## Annexin (I79_015744) in Cricetulus griseus [G3HXL6]

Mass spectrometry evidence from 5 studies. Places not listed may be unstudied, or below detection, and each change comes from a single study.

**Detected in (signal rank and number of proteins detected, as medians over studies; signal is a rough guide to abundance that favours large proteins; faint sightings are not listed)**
* CHO-K1 cells; rank 420 of 3700 (4 studies, 360 to 540)
* CHO-K1GS cells; rank 1200 of 4700 (1 study)

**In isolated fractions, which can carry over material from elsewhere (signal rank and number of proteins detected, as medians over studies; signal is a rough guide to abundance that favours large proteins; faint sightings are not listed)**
* CHO cells, subcellular fractions pooled; rank 950 of 4600 (1 study)

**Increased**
* day 7 vs day 3 of fed-batch cultivation — CHO-K1 cells from 2 L bioreactor fed-batch cultivations — 1.9-fold (n=3)